Title: Ixodes ricinus Methenyltetrahydrofolate cyclohydrolase (A0A0K8R6D3)

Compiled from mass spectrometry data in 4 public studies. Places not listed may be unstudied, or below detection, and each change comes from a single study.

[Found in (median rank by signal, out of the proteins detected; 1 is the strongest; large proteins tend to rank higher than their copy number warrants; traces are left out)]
midgut [rank 49 of 620 (4 studies, 40 to 89)]

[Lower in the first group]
3 days of feeding vs unfed, in midgut of adult female Ixodes ricinus ticks: 2.1x (n=3)
5 days of feeding vs unfed, in midgut of adult female Ixodes ricinus ticks: 2.4x (n=3)
4 days after detachment vs unfed, in midgut of adult female Ixodes ricinus ticks: 2.6x (n=3)
6 days after detachment vs unfed, in midgut of adult female Ixodes ricinus ticks: 2.3x (n=3)
11 days after detachment vs unfed, in midgut of adult female Ixodes ricinus ticks: 1.8x (n=3)